**A0A0K8RIZ7 (Putative 8.9 kDa protein), Ixodes ricinus**

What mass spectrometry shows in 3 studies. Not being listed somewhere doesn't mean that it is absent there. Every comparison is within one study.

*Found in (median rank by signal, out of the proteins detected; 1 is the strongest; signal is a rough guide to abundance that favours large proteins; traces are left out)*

• hemocytes	no. 4 of 220 (1 study)
• eggs	no. 100 of 210 (1 study)

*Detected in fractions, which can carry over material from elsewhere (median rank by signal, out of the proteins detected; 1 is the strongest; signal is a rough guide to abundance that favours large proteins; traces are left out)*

• hemolymph plasma, blood plasma	no. 7 of 310 (1 study)
• saliva (Ixodes ricinus with Mus musculus)	no. 5 of 77 (1 study)